**STRN (WD_REPEATS_REGION domain-containing protein) in Gallus gallus**

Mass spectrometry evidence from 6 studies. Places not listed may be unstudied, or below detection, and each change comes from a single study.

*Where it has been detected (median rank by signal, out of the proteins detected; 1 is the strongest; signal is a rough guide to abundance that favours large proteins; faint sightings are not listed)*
* chondrogenic micromass culture	no. 1800 of 5900 (1 study)
* brain	no. 2100 of 6300 (1 study)
* bursa of Fabricius (Gallus gallus with Reticuloendotheliosis virus)	no. 2500 of 5600 (1 study)
* DT40 cells	no. 2900 of 5100 (2 studies)

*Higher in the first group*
* chondrogenic micromass cultures from chicken embryonic limb bud chondroprogenitor cells; day 15 vs day 1 of chondrogenic culture: 1.9× (n=3)
* chondrogenic micromass cultures from chicken embryonic limb bud chondroprogenitor cells; day 6 vs day 1 of chondrogenic culture: 1.5× (n=3)

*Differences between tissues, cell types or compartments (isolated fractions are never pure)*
* Gallus gallus embryo cells; migrasomes (collagen) vs cell body: 1.8× lower (n=3)
* Gallus gallus embryo cells; migrasomes (trypsin) vs cell body: 1.7× lower (n=2)